**wwp-1 E3 ubiquitin-protein ligase wwp-1, Caenorhabditis elegans**

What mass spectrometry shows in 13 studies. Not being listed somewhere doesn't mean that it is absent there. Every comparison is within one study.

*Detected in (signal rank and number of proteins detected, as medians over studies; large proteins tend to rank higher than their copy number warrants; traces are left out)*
  whole body  rank 2000 of 5300 (2 studies, 740 to 3300)
  young adult  rank 2100 of 5200 (2 studies, 1600 to 2600)
  whole animal  rank 2900 of 5000 (3 studies, 2500 to 3000)
  whole organism  rank 2900 of 4800 (4 studies, 2100 to 3300)
  L4 larva  rank 3700 of 6000 (1 study)

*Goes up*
  day 6 vs day 0, wild type — insoluble protein aggregates from Caenorhabditis elegans — 2.3× (n=3)
  ufd-3 mutant vs wild type — whole Caenorhabditis elegans worms — 1.8× (n=3)
  day 15 vs day 1 of adulthood, wild type — whole adult C. elegans worms — 2.9× (n=4)

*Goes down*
  daf-2(e1370) vs wild type, both at day 15 of adulthood — whole adult C. elegans worms — 4× (n=4)